## Caenorhabditis elegans nsph-3.1, Nematode Specific Peptide family

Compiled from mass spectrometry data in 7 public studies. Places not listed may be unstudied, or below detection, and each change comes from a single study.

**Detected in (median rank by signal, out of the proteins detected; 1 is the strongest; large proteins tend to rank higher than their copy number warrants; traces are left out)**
* whole organism | #1500 of 5200 (2 studies, 1300 to 1800)
* adult worm | #1200 of 2100 (1 study)
* whole animal | #2200 of 5000 (3 studies, 1300 to 3100)

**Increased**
* adult day 10 vs adult day 5 [single whole adult Caenorhabditis elegans worms]: 2x (n=10)

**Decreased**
* adult day 5 vs adult day 1 [single whole adult Caenorhabditis elegans worms]: 2.6x (n=11)
* day 6 vs day 0, wild type [insoluble protein aggregates from Caenorhabditis elegans]: 5.4x (n=3)